Homo sapiens Dyslexia-associated protein KIAA0319 (KIAA0319)

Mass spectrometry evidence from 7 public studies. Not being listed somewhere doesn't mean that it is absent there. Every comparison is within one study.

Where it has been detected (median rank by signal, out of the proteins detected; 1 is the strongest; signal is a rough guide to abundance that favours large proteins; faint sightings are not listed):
* cerebrospinal fluid; #1000 of 1600 (3 studies, 700 to 1100)
* NCI-H2030 cells; #3500 of 6200 (1 study)

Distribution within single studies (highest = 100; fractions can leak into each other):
* NCI-H1437 cells culture medium 100

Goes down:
* human NCI-H1944 lung adenocarcinoma cells | IFN-γ (24 h) vs no IFN-γ, both with PTP4A1 siRNA | 1.3x (n=3)

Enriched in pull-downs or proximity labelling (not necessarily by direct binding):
* StcE E447D mucin pull-downs from human SK-BR-3 breast cancer cell lysate vs human SK-BR-3 breast cancer cell lysate | StcE E447D pull-down vs unenriched lysate | 1100x (n=3)